Title: Proteome of confluent primary human umbilical vein endothelial cells (HUVEC) after 6 h DMSO vehicle (1 to 506 of 2024)

Primary human umbilical vein endothelial cells were grown to a confluent monolayer on fibronectin and treated with the DMSO carrier for 6 hours. They are the control arm of a screen for short-lived proteins whose levels depend on ubiquitination. Whole-cell lysates were measured by label-free mass spectrometry.

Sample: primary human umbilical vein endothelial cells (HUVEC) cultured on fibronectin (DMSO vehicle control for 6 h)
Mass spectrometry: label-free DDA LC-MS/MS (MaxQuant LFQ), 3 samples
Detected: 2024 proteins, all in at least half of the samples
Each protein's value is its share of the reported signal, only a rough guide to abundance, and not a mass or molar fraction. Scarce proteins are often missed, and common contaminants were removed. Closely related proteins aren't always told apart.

Actin, cytoplasmic 2 (ACTG1): 5.6%; Putative elongation factor 1-alpha-like 3 (EEF1A1P5/EEF1A1): 2.5%; Annexin A2 (ANXA2/ANXA2P2): 2%; Glyceraldehyde-3-phosphate dehydrogenase (GAPDH): 1.9%; Actin, alpha skeletal muscle (ACTA1/ACTC1/ACTG2/…): 1.1%; Tubulin alpha-1B chain (TUBA1B/TUBA1A/TUBA1C/…): 1.1%; Alpha-enolase (ENO1): 1%; Tubulin beta chain (TUBB): 0.92%; Heat shock protein HSP 90-beta (HSP90AB1/HSP90AB3P): 0.82%.
Cofilin-1 (CFL1): 0.8%; L-lactate dehydrogenase A chain (LDHA): 0.79%; 14-3-3 protein epsilon (YWHAE): 0.73%; Heat shock cognate 71 kDa protein (HSPA8): 0.69%; Pyruvate kinase PKM (PKM): 0.68%; Tubulin beta-4B chain (TUBB4B): 0.68%; Peptidyl-prolyl cis-trans isomerase A (PPIA): 0.65%; Fructose-bisphosphate aldolase A (ALDOA): 0.65%; Annexin A5 (ANXA5): 0.57%.
Heat shock protein beta-1 (HSPB1): 0.57%; Thioredoxin domain-containing protein 5 (TXNDC5): 0.54%; Profilin-1 (PFN1): 0.53%; Endoplasmin (HSP90B1): 0.49%; Protein-glutamine gamma-glutamyltransferase 2 (TGM2): 0.49%; Triosephosphate isomerase (TPI1): 0.49%; Protein disulfide-isomerase A3 (PDIA3): 0.48%; Peroxiredoxin-1 (PRDX1): 0.48%; Tropomyosin alpha-3 chain (TPM3): 0.47%.
Myosin light polypeptide 6 (MYL6): 0.45%; Calreticulin (CALR): 0.42%; Galectin-1 (LGALS1): 0.41%; L-lactate dehydrogenase B chain (LDHB): 0.41%; 60 kDa heat shock protein, mitochondrial (HSPD1): 0.4%; Moesin (MSN): 0.39%; Annexin A1 (ANXA1): 0.39%; Endoplasmic reticulum chaperone BiP (HSPA5): 0.38%; Transketolase (TKT): 0.38%.
High mobility group protein B1 (HMGB1/HMGB1P1): 0.38%; 14-3-3 protein zeta/delta (YWHAZ): 0.37%; Myosin-9 (MYH9): 0.37%; Elongation factor 2 (EEF2): 0.36%; Phosphoglycerate kinase 1 (PGK1): 0.35%; Thrombospondin-1 (THBS1): 0.35%; Transgelin-2 (TAGLN2): 0.33%; Filamin-B (FLNB): 0.32%; Filamin-A (FLNA): 0.31%.
GTP-binding nuclear protein Ran (RAN): 0.29%; Eukaryotic initiation factor 4A-I (EIF4A1): 0.29%; Prothymosin alpha (PTMA): 0.29%; Protein disulfide-isomerase A6 (PDIA6): 0.28%; Peptidyl-prolyl cis-trans isomerase FKBP1A (FKBP1A): 0.28%; Heat shock protein HSP 90-alpha (HSP90AA1): 0.28%; Small ribosomal subunit protein uS2 (RPSA): 0.27%; Ubiquitin-ribosomal protein eS31 fusion protein (RPS27A): 0.27%; Caveolin-1 (CAV1): 0.27%.
Protein disulfide-isomerase (P4HB): 0.27%; Nucleoside diphosphate kinase B (NME2): 0.26%; ATP synthase F(1) complex subunit beta, mitochondrial (ATP5F1B): 0.26%; ATP synthase F(1) complex subunit alpha, mitochondrial (ATP5F1A): 0.26%; Poly(rC)-binding protein 1 (PCBP1): 0.24%; 14-3-3 protein beta/alpha (YWHAB): 0.24%; Glutathione S-transferase P (GSTP1): 0.23%; Fascin (FSCN1): 0.23%; Phosphoglycerate mutase 1 (PGAM1): 0.23%.
Eukaryotic translation initiation factor 5A-1 (EIF5A/EIF5AL1/EIF5A2): 0.23%; Protein S100-A6 (S100A6): 0.22%; Solute carrier family 25 member 3 (SLC25A3): 0.22%; Nucleophosmin (NPM1): 0.21%; Transitional endoplasmic reticulum ATPase (VCP): 0.21%; Large ribosomal subunit protein uL23 (RPL23A): 0.21%; Large ribosomal subunit protein uL1 (RPL10A): 0.21%; Vimentin (VIM): 0.2%; Tropomyosin alpha-4 chain (TPM4): 0.2%.
Large ribosomal subunit protein uL11 (RPL12): 0.2%; Heterogeneous nuclear ribonucleoprotein D0 (HNRNPD): 0.2%; ADP/ATP translocase 3 (SLC25A6/SLC25A4): 0.2%; Peptidyl-prolyl cis-trans isomerase B (PPIB): 0.2%; Chloride intracellular channel protein 4 (CLIC4): 0.2%; Chloride intracellular channel protein 1 (CLIC1): 0.2%; von Willebrand factor (VWF): 0.19%; 14-3-3 protein theta (YWHAQ): 0.19%; Large ribosomal subunit protein uL30 (RPL7): 0.19%.
14-3-3 protein gamma (YWHAG): 0.19%; Protein S100-A10 (S100A10): 0.19%; Small ribosomal subunit protein eS1 (RPS3A): 0.19%; Nucleolin (NCL): 0.19%; Poly(rC)-binding protein 2 (PCBP2/PCBP3): 0.18%; Calmodulin-3 (CALM3/CALM2/CALM1): 0.18%; Small ribosomal subunit protein eS4, X isoform (RPS4X): 0.18%; Protein disulfide-isomerase A4 (PDIA4): 0.17%; Small ribosomal subunit protein eS25 (RPS25): 0.17%.
Heterogeneous nuclear ribonucleoprotein K (HNRNPK): 0.17%; Serpin H1 (SERPINH1): 0.17%; EH domain-containing protein 2 (EHD2): 0.17%; Large ribosomal subunit protein eL19 (RPL19): 0.17%; Neuroblast differentiation-associated protein AHNAK (AHNAK): 0.17%; Protein 4.1 (EPB41): 0.17%; Large ribosomal subunit protein eL8 (RPL7A): 0.16%; Large ribosomal subunit protein uL4 (RPL4): 0.16%; Lysosome-associated membrane glycoprotein 1 (LAMP1): 0.16%.
Clathrin heavy chain 1 (CLTC): 0.16%; Elongation factor 1-gamma (EEF1G): 0.16%; Parkinson disease protein 7 (PARK7): 0.16%; Small ribosomal subunit protein eS19 (RPS19): 0.16%; Thioredoxin reductase 1, cytoplasmic (TXNRD1): 0.16%; Small ribosomal subunit protein uS5 (RPS2): 0.16%; CD9 antigen (CD9): 0.16%; Cysteine-rich protein 2 (CRIP2): 0.16%; CD59 glycoprotein (CD59): 0.16%.
Large ribosomal subunit protein uL2 (RPL8): 0.15%; Cytoskeleton-associated protein 4 (CKAP4): 0.15%; Protein SET (SET/SETSIP): 0.15%; Glucose-6-phosphate isomerase (GPI): 0.15%; Caveolae-associated protein 1 (CAVIN1): 0.15%; Malate dehydrogenase, mitochondrial (MDH2): 0.15%; WD repeat-containing protein 1 (WDR1): 0.14%; Plastin-3 (PLS3): 0.14%; Transaldolase (TALDO1): 0.14%.
Cysteine and glycine-rich protein 1 (CSRP1): 0.14%; Dihydropyrimidinase-related protein 2 (DPYSL2): 0.14%; 6-phosphogluconate dehydrogenase, decarboxylating (PGD): 0.14%; Cathepsin B (CTSB): 0.14%; Neutral alpha-glucosidase AB (GANAB): 0.14%; Stress-70 protein, mitochondrial (HSPA9): 0.14%; Small ribosomal subunit protein uS10 (RPS20): 0.14%; Large ribosomal subunit protein eL13 (RPL13): 0.14%; Ubiquitin carboxyl-terminal hydrolase isozyme L1 (UCHL1): 0.13%.
Vinculin (VCL): 0.13%; Large ribosomal subunit protein eL27 (RPL27): 0.13%; Large ribosomal subunit protein uL5 (RPL11): 0.13%; DNA mismatch repair protein Msh2 (MSH2): 0.13%; Alpha-actinin-4 (ACTN4): 0.13%; Small ribosomal subunit protein uS11 (RPS14): 0.13%; Small ribosomal subunit protein uS13 (RPS18): 0.13%; Citrate synthase, mitochondrial (CS): 0.13%; Small ribosomal subunit protein eS8 (RPS8): 0.13%.
Large ribosomal subunit protein uL18 (RPL5): 0.13%; Talin-1 (TLN1): 0.13%; Phosphatidylethanolamine-binding protein 1 (PEBP1): 0.13%; Cell division control protein 42 homolog (CDC42): 0.13%; 10 kDa heat shock protein, mitochondrial (HSPE1): 0.13%; Large ribosomal subunit protein uL13 (RPL13A): 0.13%; Caveolae-associated protein 2 (CAVIN2): 0.13%; SH3 domain-binding glutamic acid-rich-like protein 3 (SH3BGRL3): 0.13%; Calnexin (CANX): 0.13%.
Large ribosomal subunit protein uL10 (RPLP0/RPLP0P6): 0.12%; Prostaglandin E synthase 3 (PTGES3): 0.12%; Aldehyde dehydrogenase 1A1 (ALDH1A1): 0.12%; Rho GDP-dissociation inhibitor 1 (ARHGDIA): 0.12%; Transforming protein RhoA (RHOA): 0.12%; Peroxiredoxin-6 (PRDX6): 0.12%; Large ribosomal subunit protein eL6 (RPL6): 0.12%; Large ribosomal subunit protein uL3 (RPL3): 0.12%; Small ribosomal subunit protein uS3 (RPS3): 0.12%.
Myosin regulatory light chain 12A (MYL12A/MYL12B/MYL9): 0.12%; Ras-related C3 botulinum toxin substrate 1 (RAC1): 0.12%; Large ribosomal subunit protein P2 (RPLP2): 0.12%; Adenosine 5'-monophosphoramidase HINT1 (HINT1): 0.12%; Cell surface glycoprotein MUC18 (MCAM): 0.12%; Integrin beta-1 (ITGB1): 0.12%; Tubulin beta-6 chain (TUBB6): 0.12%; Small ribosomal subunit protein uS17 (RPS11): 0.12%; Small ribosomal subunit protein uS15 (RPS13): 0.12%.
EH domain-containing protein 4 (EHD4): 0.11%; T-complex protein 1 subunit theta (CCT8): 0.11%; Elongation factor 1-delta (EEF1D): 0.11%; Small ribosomal subunit protein eS6 (RPS6): 0.11%; Nascent polypeptide-associated complex subunit alpha (NACA): 0.11%; EH domain-containing protein 1 (EHD1): 0.11%; Polyadenylate-binding protein 1 (PABPC1/PABPC3): 0.11%; Proliferation-associated protein 2G4 (PA2G4): 0.11%; Large ribosomal subunit protein eL29 (RPL29): 0.11%.
X-ray repair cross-complementing protein 6 (XRCC6): 0.11%; Large ribosomal subunit protein uL14 (RPL23): 0.11%; Platelet endothelial cell adhesion molecule (PECAM1): 0.11%; Large ribosomal subunit protein eL18 (RPL18): 0.11%; Y-box-binding protein 1 (YBX1): 0.11%; Large ribosomal subunit protein eL14 (RPL14): 0.11%; Hsc70-interacting protein (ST13/ST13P5): 0.11%; ATP-citrate synthase (ACLY): 0.11%; High mobility group protein B2 (HMGB2): 0.11%.
Hypoxia up-regulated protein 1 (HYOU1): 0.1%; Annexin A6 (ANXA6): 0.1%; Sacsin (SACS): 0.1%; Small ribosomal subunit protein uS7 (RPS5): 0.1%; Bifunctional phosphoribosylaminoimidazole carboxylase/phosphoribosylaminoimidazole succinocarboxamide synthetase (PAICS): 0.1%; Peroxiredoxin-2 (PRDX2): 0.1%; X-ray repair cross-complementing protein 5 (XRCC5): 0.1%; Synaptic vesicle membrane protein VAT-1 homolog (VAT1): 0.1%; T-complex protein 1 subunit gamma (CCT3): 0.1%.
Unconventional myosin-Ic (MYO1C): 0.1%; Alpha-actinin-1 (ACTN1): 0.1%; EGF-containing fibulin-like extracellular matrix protein 1 (EFEMP1): 0.1%; Large ribosomal subunit protein uL24 (RPL26): 0.1%; Rho GDP-dissociation inhibitor 2 (ARHGDIB): 0.1%; Small ubiquitin-related modifier 2 (SUMO2): 0.1%; Gelsolin (GSN): 0.1%; Large ribosomal subunit protein eL31 (RPL31): 0.1%; Heat shock 70 kDa protein 1A (HSPA1A/HSPA1B): 0.1%.
Small ribosomal subunit protein eS17 (RPS17): 0.099%; Small ribosomal subunit protein RACK1 (RACK1): 0.099%; Splicing factor, proline- and glutamine-rich (SFPQ): 0.098%; Tryptophan--tRNA ligase, cytoplasmic (WARS1): 0.098%; ATP-dependent 6-phosphofructokinase, platelet type (PFKP): 0.097%; Ran-specific GTPase-activating protein (RANBP1): 0.097%; Ubiquitin-like modifier-activating enzyme 1 (UBA1): 0.097%; T-complex protein 1 subunit delta (CCT4): 0.097%; Large ribosomal subunit protein uL29 (RPL35): 0.097%.
Hsp90 co-chaperone Cdc37 (CDC37): 0.097%; Elongation factor 1-beta (EEF1B2): 0.097%; Calponin-2 (CNN2): 0.097%; T-complex protein 1 subunit epsilon (CCT5): 0.096%; Large ribosomal subunit protein eL22 (RPL22): 0.096%; Small ribosomal subunit protein uS4 (RPS9): 0.095%; Protein Niban 2 (NIBAN2): 0.094%; Myosin light chain 1/3, skeletal muscle isoform (MYL1/MYL3): 0.094%; Fatty acid-binding protein 5 (FABP5): 0.094%.
Multimerin-1 (MMRN1): 0.094%; Fatty acid synthase (FASN): 0.094%; T-complex protein 1 subunit alpha (TCP1): 0.094%; Ras-related protein Rab-6A (RAB6A/RAB6B): 0.094%; Farnesyl pyrophosphate synthase (FDPS): 0.093%; Stathmin (STMN1): 0.093%; T-complex protein 1 subunit beta (CCT2): 0.093%; Large ribosomal subunit protein uL16 (RPL10): 0.093%; Large ribosomal subunit protein uL15 (RPL27A): 0.093%.
Heterogeneous nuclear ribonucleoprotein H (HNRNPH1): 0.093%; Calumenin (CALU): 0.092%; Elongation factor Tu, mitochondrial (TUFM): 0.092%; Large ribosomal subunit protein eL21 (RPL21): 0.092%; Small ribosomal subunit protein eS12 (RPS12): 0.092%; T-complex protein 1 subunit eta (CCT7): 0.091%; Septin-11 (SEPTIN11): 0.091%; Cystatin-B (CSTB): 0.091%; Dihydropyrimidinase-related protein 3 (DPYSL3): 0.089%.
Heterogeneous nuclear ribonucleoprotein M (HNRNPM): 0.089%; HLA class I histocompatibility antigen, A alpha chain (HLA-A): 0.089%; Ribosomal protein eS27-like (RPS27L): 0.089%; Coactosin-like protein (COTL1): 0.089%; Latexin (LXN): 0.089%; Calponin-3 (CNN3): 0.088%; Staphylococcal nuclease domain-containing protein 1 (SND1): 0.086%; Proteasome subunit alpha type-1 (PSMA1): 0.086%; Glucosidase 2 subunit beta (PRKCSH): 0.086%.
Small ribosomal subunit protein eS7 (RPS7): 0.085%; Putative ribosomal protein eS26-like (RPS26P11/RPS26): 0.084%; F-actin-capping protein subunit beta (CAPZB): 0.084%; Large ribosomal subunit protein eL32 (RPL32): 0.084%; ADP-ribosylation factor 4 (ARF4): 0.084%; SERPINE1 mRNA-binding protein 1 (SERBP1): 0.084%; Prohibitin 1 (PHB1): 0.083%; Proteasome subunit alpha type-5 (PSMA5): 0.083%; Ezrin (EZR): 0.082%.
Actin-related protein 2/3 complex subunit 3 (ARPC3): 0.082%; Serine/arginine-rich splicing factor 2 (SRSF2): 0.081%; Adenylyl cyclase-associated protein 1 (CAP1): 0.081%; Ras GTPase-activating-like protein IQGAP1 (IQGAP1): 0.081%; Thioredoxin-dependent peroxide reductase, mitochondrial (PRDX3): 0.081%; Actin-related protein 2/3 complex subunit 1B (ARPC1B): 0.08%; Small ribosomal subunit protein uS8 (RPS15A): 0.08%; Reticulocalbin-1 (RCN1): 0.08%; Microtubule-associated protein 4 (MAP4): 0.08%.
Inactive C-alpha-formylglycine-generating enzyme 2 (SUMF2): 0.08%; Polypyrimidine tract-binding protein 1 (PTBP1): 0.08%; Rab GDP dissociation inhibitor beta (GDI2): 0.078%; ATP synthase peripheral stalk subunit OSCP, mitochondrial (ATP5PO): 0.078%; Caldesmon (CALD1): 0.078%; 26S proteasome non-ATPase regulatory subunit 2 (PSMD2): 0.078%; Cathepsin D (CTSD): 0.078%; Ubiquitin-conjugating enzyme E2 N (UBE2N/UBE2NL): 0.077%; Large ribosomal subunit protein eL15 (RPL15): 0.077%.
Large ribosomal subunit protein uL22 (RPL17): 0.077%; Ras-related protein Rab-11A (RAB11A/RAB11B): 0.076%; Acidic leucine-rich nuclear phosphoprotein 32 family member B (ANP32B): 0.076%; 1,4-alpha-glucan-branching enzyme (GBE1): 0.076%; Importin subunit beta-1 (KPNB1): 0.076%; Transmembrane emp24 domain-containing protein 10 (TMED10): 0.075%; T-complex protein 1 subunit zeta (CCT6A): 0.075%; Galectin-3 (LGALS3): 0.075%; Catenin alpha-1 (CTNNA1): 0.075%.
NAD(P)H dehydrogenase [quinone] 1 (NQO1): 0.074%; Large ribosomal subunit protein eL36 (RPL36): 0.074%; Ras-related protein Rap-1b (RAP1B/RAP1BL): 0.074%; Myristoylated alanine-rich C-kinase substrate (MARCKS): 0.074%; Tripeptidyl-peptidase 1 (TPP1): 0.074%; Malate dehydrogenase, cytoplasmic (MDH1): 0.074%; Large ribosomal subunit protein bL12m (MRPL12): 0.073%; Histone H2A type 1-J (H2AC14/H2AC12/H2AJ/…): 0.073%; Microtubule-associated protein RP/EB family member 1 (MAPRE1): 0.073%.
Cytochrome c (CYCS): 0.072%; Heterogeneous nuclear ribonucleoprotein A1 (HNRNPA1/HNRNPA1L2): 0.072%; 14-3-3 protein eta (YWHAH): 0.071%; Calpain small subunit 1 (CAPNS1): 0.071%; Glutathione S-transferase omega-1 (GSTO1): 0.071%; F-actin-capping protein subunit alpha-1 (CAPZA1): 0.071%; Ribonuclease inhibitor (RNH1): 0.071%; Stress-induced-phosphoprotein 1 (STIP1): 0.07%; Ras-related protein Ral-B (RALB): 0.07%.
Acidic leucine-rich nuclear phosphoprotein 32 family member A (ANP32A): 0.07%; Prohibitin-2 (PHB2): 0.07%; Actin-related protein 2/3 complex subunit 5 (ARPC5): 0.07%; Far upstream element-binding protein 2 (KHSRP): 0.069%; Endoglin (ENG): 0.069%; Guanine nucleotide-binding protein G(i) subunit alpha-2 (GNAI2/GNAI1): 0.069%; Thioredoxin (TXN): 0.069%; Aldo-keto reductase family 1 member A1 (AKR1A1): 0.068%; CD99 antigen (CD99): 0.068%.
Nuclear migration protein nudC (NUDC): 0.068%; Adenosylhomocysteinase (AHCY): 0.067%; High mobility group protein HMG-I/HMG-Y (HMGA1): 0.066%; Glucose-6-phosphate 1-dehydrogenase (G6PD): 0.066%; Alpha-centractin (ACTR1A): 0.066%; NADH-cytochrome b5 reductase 3 (CYB5R3): 0.066%; Proliferating cell nuclear antigen (PCNA): 0.066%; Basigin (BSG): 0.066%; Beta-2-microglobulin (B2M): 0.065%.
Proteasome subunit alpha type-7 (PSMA7): 0.065%; Dolichyl-diphosphooligosaccharide--protein glycosyltransferase subunit 1 (RPN1): 0.065%; Basement membrane-specific heparan sulfate proteoglycan core protein (HSPG2): 0.065%; B-cell receptor-associated protein 31 (BCAP31): 0.065%; Non-selective voltage-gated ion channel VDAC2 (VDAC2): 0.065%; Large ribosomal subunit protein eL34 (RPL34): 0.065%; Small nuclear ribonucleoprotein Sm D2 (SNRPD2): 0.065%; Major vault protein (MVP): 0.064%; Intercellular adhesion molecule 2 (ICAM2): 0.064%.
Inosine-5'-monophosphate dehydrogenase 2 (IMPDH2): 0.064%; Protein SGT1 homolog (SUGT1): 0.064%; Septin-2 (SEPTIN2): 0.064%; Metallothionein-2 (MT2A/MT1X/MT1G/…): 0.064%; Zyxin (ZYX): 0.064%; Septin-7 (SEPTIN7): 0.063%; Far upstream element-binding protein 1 (FUBP1): 0.063%; Heterogeneous nuclear ribonucleoprotein U (HNRNPU): 0.063%; Heterogeneous nuclear ribonucleoproteins A2/B1 (HNRNPA2B1): 0.063%.
Clathrin light chain A (CLTA): 0.063%; Actin-related protein 3 (ACTR3): 0.063%; Nucleosome assembly protein 1-like 4 (NAP1L4): 0.063%; Eukaryotic translation initiation factor 2 subunit 1 (EIF2S1): 0.062%; Leucine-rich repeat-containing protein 59 (LRRC59): 0.062%; Destrin (DSTN): 0.062%; Transcription intermediary factor 1-beta (TRIM28): 0.062%; ATP synthase peripheral stalk subunit b, mitochondrial (ATP5PB): 0.061%; Serine/threonine-protein phosphatase 2A 65 kDa regulatory subunit A alpha isoform (PPP2R1A): 0.061%.
BTB/POZ domain-containing protein KCTD12 (KCTD12): 0.061%; Calpain-2 catalytic subunit (CAPN2): 0.061%; Protein phosphatase 1F (PPM1F): 0.061%; Cytoplasmic dynein 1 heavy chain 1 (DYNC1H1): 0.061%; Ras-related protein Rab-5C (RAB5C): 0.061%; Proteasome subunit alpha type-6 (PSMA6): 0.06%; S-adenosylmethionine synthase isoform type-2 (MAT2A): 0.06%; Integrin alpha-5 (ITGA5): 0.06%; Splicing factor 3A subunit 3 (SF3A3): 0.06%.
Proteasome subunit beta type-6 (PSMB6): 0.06%; Lupus La protein (SSB): 0.06%; Large ribosomal subunit protein eL20 (RPL18A): 0.06%; Large ribosomal subunit protein eL28 (RPL28): 0.06%; Cytosol aminopeptidase (LAP3): 0.06%; Transcription factor BTF3 (BTF3): 0.059%; Filamin-C (FLNC): 0.059%; Sodium/potassium-transporting ATPase subunit alpha-1 (ATP1A1): 0.059%; Trifunctional enzyme subunit alpha, mitochondrial (HADHA): 0.059%.
Small ribosomal subunit protein uS9 (RPS16): 0.058%; Proteasome subunit alpha type-3 (PSMA3): 0.058%; Serine/arginine-rich splicing factor 3 (SRSF3): 0.058%; Lysosomal Pro-X carboxypeptidase (PRCP): 0.057%; Large ribosomal subunit protein eL24 (RPL24): 0.057%; Radixin (RDX): 0.057%; Actin-related protein 2/3 complex subunit 2 (ARPC2): 0.057%; Coatomer subunit beta (COPB1): 0.056%; Interleukin enhancer-binding factor 3 (ILF3): 0.056%.
RNA-binding protein FUS (FUS): 0.056%; Heat shock 70 kDa protein 4 (HSPA4): 0.056%; Aldo-keto reductase family 1 member B1 (AKR1B1): 0.056%; Proteasome activator complex subunit 1 (PSME1): 0.056%; Cadherin-5 (CDH5): 0.055%; Dysferlin (DYSF): 0.055%; Trifunctional enzyme subunit beta, mitochondrial (HADHB): 0.055%; Ubiquitin-conjugating enzyme E2 L3 (UBE2L3/UBE2L5): 0.055%; ADP/ATP translocase 2 (SLC25A5): 0.055%.
Aspartate--tRNA ligase, cytoplasmic (DARS1): 0.054%; Aspartate aminotransferase, mitochondrial (GOT2): 0.054%; Guanine nucleotide-binding protein G(I)/G(S)/G(T) subunit beta-1 (GNB1): 0.054%; Peroxiredoxin-like 2A (PRXL2A): 0.054%; U1 small nuclear ribonucleoprotein A (SNRPA): 0.054%; Non-POU domain-containing octamer-binding protein (NONO): 0.054%; Eukaryotic translation initiation factor 2 subunit 3 (EIF2S3/EIF2S3B): 0.054%; Translocon-associated protein subunit alpha (SSR1): 0.053%; Cathepsin Z (CTSZ): 0.053%.
Insulin-like growth factor 2 mRNA-binding protein 1 (IGF2BP1): 0.053%; Eukaryotic translation initiation factor 4 gamma 1 (EIF4G1): 0.052%; Coatomer subunit delta (ARCN1): 0.052%; Parathymosin (PTMS): 0.052%; Glutamate dehydrogenase 1, mitochondrial (GLUD1/GLUD2): 0.052%; Adenine phosphoribosyltransferase (APRT): 0.052%; Host cell factor 1 (HCFC1): 0.052%; Serpin B9 (SERPINB9): 0.052%; Heterogeneous nuclear ribonucleoprotein Q (SYNCRIP): 0.052%.
Integrin alpha-6 (ITGA6): 0.052%; Protein SEC13 homolog (SEC13): 0.051%; Serpin B6 (SERPINB6): 0.051%; Ras-related protein Rab-7a (RAB7A): 0.051%; Purine nucleoside phosphorylase (PNP): 0.05%; Histone H2B type 1-M (H2BC14/H2BC15/H2BC9/…): 0.05%; Thymosin beta-4 (TMSB4X): 0.049%; Lactoylglutathione lyase (GLO1): 0.049%; Ubiquitin-conjugating enzyme E2 variant 1 (UBE2V1): 0.049%.
PDZ and LIM domain protein 1 (PDLIM1): 0.049%; Transmembrane emp24 domain-containing protein 9 (TMED9): 0.049%; Protein S100-A11 (S100A11): 0.049%; Actin-related protein 2/3 complex subunit 4 (ARPC4): 0.049%; Serine hydroxymethyltransferase, mitochondrial (SHMT2): 0.049%; Nuclear autoantigenic sperm protein (NASP): 0.048%; Actin-related protein 2 (ACTR2): 0.048%; Peptidyl-prolyl cis-trans isomerase FKBP3 (FKBP3): 0.048%; Small ribosomal subunit protein uS12 (RPS23): 0.048%.
Coatomer subunit alpha (COPA): 0.048%; Proteasome subunit beta type-4 (PSMB4): 0.048%; Transportin-1 (TNPO1): 0.048%; Programmed cell death 6-interacting protein (PDCD6IP): 0.047%; Exportin-2 (CSE1L): 0.047%; Nicotinamide N-methyltransferase (NNMT): 0.047%; Nucleosome assembly protein 1-like 1 (NAP1L1): 0.047%; C-1-tetrahydrofolate synthase, cytoplasmic (MTHFD1): 0.047%; Nicotinamide phosphoribosyltransferase (NAMPT): 0.047%.
Myeloid-derived growth factor (MYDGF): 0.047%; Small ribosomal subunit protein eS10 (RPS10/RPS10P5): 0.047%; LIM and SH3 domain protein 1 (LASP1): 0.047%; Signal recognition particle 14 kDa protein (SRP14): 0.047%; Plasminogen activator inhibitor 1 (SERPINE1): 0.047%; Sorcin (SRI): 0.046%; Fibronectin (FN1): 0.046%; 26S proteasome regulatory subunit 4 (PSMC1): 0.046%; Ribosome-binding protein 1 (RRBP1): 0.046%.
AP-2 complex subunit beta (AP2B1): 0.046%; RNA-splicing ligase RtcB homolog (RTCB): 0.046%; Catenin delta-1 (CTNND1): 0.046%; Ras-related protein Rab-14 (RAB14): 0.045%; Importin-7 (IPO7): 0.045%; Glutathione peroxidase 1 (GPX1): 0.045%; Alanine--tRNA ligase, cytoplasmic (AARS1): 0.045%; NPC intracellular cholesterol transporter 2 (NPC2): 0.045%; Vacuolar protein sorting-associated protein 35 (VPS35): 0.045%.
Protein transport protein Sec23A (SEC23A): 0.045%; Small ribosomal subunit protein eS21 (RPS21): 0.045%; Reticulon-4 (RTN4): 0.045%; 26S proteasome non-ATPase regulatory subunit 4 (PSMD4): 0.045%; Stomatin (STOM): 0.044%; CD63 antigen (CD63): 0.044%; Inorganic pyrophosphatase (PPA1): 0.044%; Myoferlin (MYOF): 0.044%; Dihydrolipoyl dehydrogenase, mitochondrial (DLD): 0.044%.
Ras-related protein Rab-1A (RAB1A): 0.044%; Cytoplasmic FMR1-interacting protein 1 (CYFIP1): 0.044%; Ras-related protein Rab-1B (RAB1B/RAB1C): 0.044%; Histone H1.2 (H1-2): 0.044%; DNA repair nuclease/redox regulator APEX1 (APEX1): 0.044%; Non-selective voltage-gated ion channel VDAC1 (VDAC1): 0.044%; Coatomer subunit beta' (COPB2): 0.044%; Lysine--tRNA ligase (KARS1): 0.043%; Probable ATP-dependent RNA helicase DDX23 (DDX23): 0.043%.
Prosaposin (PSAP): 0.043%; Small ribosomal subunit protein uS19 (RPS15): 0.043%; Aconitate hydratase, mitochondrial (ACO2): 0.043%; Podocalyxin (PODXL): 0.043%; Thioredoxin-like protein 1 (TXNL1): 0.043%; Peptidyl-prolyl cis-trans isomerase FKBP4 (FKBP4): 0.043%; Isocitrate dehydrogenase [NADP] cytoplasmic (IDH1): 0.043%; Phosphopentomutase (PGM2): 0.043%; Proteasome subunit alpha type-4 (PSMA4): 0.042%.
Large ribosomal subunit protein uL6 (RPL9): 0.042%; 26S proteasome regulatory subunit 7 (PSMC2): 0.042%; Peroxiredoxin-4 (PRDX4): 0.042%; Prelamin-A/C (LMNA): 0.042%; Leukotriene A-4 hydrolase (LTA4H): 0.042%; Fumarate hydratase, mitochondrial (FH): 0.042%; KH domain-containing, RNA-binding, signal transduction-associated protein 1 (KHDRBS1/KHDRBS2): 0.042%; Aminopeptidase N (ANPEP): 0.042%; GTPase IMAP family member 4 (GIMAP4): 0.041%.
Aldehyde dehydrogenase, mitochondrial (ALDH2): 0.041%; PRA1 family protein 3 (ARL6IP5): 0.041%; DNA-dependent protein kinase catalytic subunit (PRKDC): 0.041%; Adenylosuccinate synthetase isozyme 2 (ADSS2): 0.041%; Coatomer subunit gamma-1 (COPG1): 0.041%; Endothelial differentiation-related factor 1 (EDF1): 0.041%; Serine/threonine-protein kinase PAK 2 (PAK2): 0.04%; Nuclear transport factor 2 (NUTF2): 0.04%; Myosin-10 (MYH10): 0.04%.
Dynein light chain 1, cytoplasmic (DYNLL1): 0.04%; Trifunctional purine biosynthetic protein adenosine-3 (GART): 0.04%; Charged multivesicular body protein 4b (CHMP4B): 0.04%; Heterogeneous nuclear ribonucleoprotein A/B (HNRNPAB): 0.04%; Muscleblind-like protein 1 (MBNL1): 0.04%; Nuclear ubiquitous casein and cyclin-dependent kinase substrate 1 (NUCKS1): 0.04%; ADP-ribosylation factor 3 (ARF3/ARF1): 0.04%; F-actin-capping protein subunit alpha-2 (CAPZA2): 0.04%; Perilipin-3 (PLIN3): 0.04%.
Adipocyte plasma membrane-associated protein (APMAP): 0.04%; A-kinase anchor protein 12 (AKAP12): 0.04%; Eukaryotic translation initiation factor 4H (EIF4H): 0.04%; Caprin-1 (CAPRIN1): 0.039%; PDZ and LIM domain protein 5 (PDLIM5): 0.039%; Histone-binding protein RBBP4 (RBBP4): 0.039%; Dual specificity mitogen-activated protein kinase kinase 1 (MAP2K1): 0.039%; Proteasome subunit alpha type-2 (PSMA2): 0.039%; Serine-threonine kinase receptor-associated protein (STRAP): 0.039%.
Histone H4 (H4C1): 0.039%; Histone-binding protein RBBP7 (RBBP7): 0.039%.

Cytoplasmic actin, annexin A2, tubulins and glycolytic enzymes such as GAPDH, enolase, lactate dehydrogenase A and pyruvate kinase lead the list, as expected for cultured cells. Endoplasmic reticulum folding proteins (TXNDC5, endoplasmin, PDIA3, calreticulin, BiP) rank high, along with transglutaminase 2 and thrombospondin-1, which endothelial cells make in quantity.